## Lipids detected in honey bee (Apis mellifera) eggs from a British Columbia apiary in mid-May

Eggs still standing upright, which marks them as recently laid, were collected in mid-May from queens in field colonies of one British Columbia beekeeper. Each sample pooled ten eggs, and the non-polar phase of a methanol/MTBE extraction was analysed by reversed-phase LC-MS in positive mode. Insect eggs are provisioned with yolk lipids that fuel embryonic development.

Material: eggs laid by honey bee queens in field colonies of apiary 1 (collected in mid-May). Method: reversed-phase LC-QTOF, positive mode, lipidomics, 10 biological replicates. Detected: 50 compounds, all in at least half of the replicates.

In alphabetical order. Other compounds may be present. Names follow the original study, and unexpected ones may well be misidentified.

Adrenic acid
Arachidic acid
Behenic acid
Brassidic acid
CAR 10:1
CAR 15:0;O
CAR 24:1
Cer 18:0;O2/18:1
DG 14:1_20:0
DG 16:0_18:0
DG 18:0_18:0
Eicosanedioic acid
Ethyl palmitate
FA 12:1
FA 15:1
FA 16:1
FA 19:1
FAHFA 16:0/10-O-16:0
Glucosylsphingosine
Hexadecanedioic acid
Hydroxydocosanoic acid
Hydroxyicosanoic acid
Hydroxypristanic acid
Isopalmitic acid
LPC 16:0
LPC 16:1
LPC 18:1
LPE 18:1
MG 14:0
MG 16:0
MG 18:0
MG 18:1
MG 20:0
MG O-18:0
MG P-18:0
Nonadecanoic acid
Palmitic acid
PC 16:0/16:1
PC 16:0/18:1
PC 18:0/18:1
PC 18:1/18:1
PE 16:0/20:1
PE 20:1_14:0
PE 20:2_16:0
PE P-16:0/20:4
SM
SM 16:1;O2/22:0
Stearic acid
TG 14:0_18:1_14:0
TG 16:0_14:0_18:1

The list spans membrane phospholipids (PC, PE, lysophospholipids), storage glycerolipids (TG, DG, MG), free fatty acids and acylcarnitines. Annotations come from accurate-mass database matching, so chain assignments and isomers are tentative.